== Hydrolase, HAD-superfamily, subfamily IIIA (SAUSA300_1557), Staphylococcus aureus ==

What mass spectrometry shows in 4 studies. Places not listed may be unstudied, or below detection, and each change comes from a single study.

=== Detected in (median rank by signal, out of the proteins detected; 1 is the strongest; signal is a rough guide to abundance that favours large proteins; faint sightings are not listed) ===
- cultured cells; no. 830 of 1600 (4 studies, 520 to 1000)

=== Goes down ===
- 6 µM L15 (5 h) vs DMSO — Staphylococcus aureus USA300 Lac (JE2) cells — 1.8-fold (n=4)
- 16 h vs 3 h of growth — cells of Staphylococcus aureus USA300 LAC grown in TSB — 2.3-fold (n=4)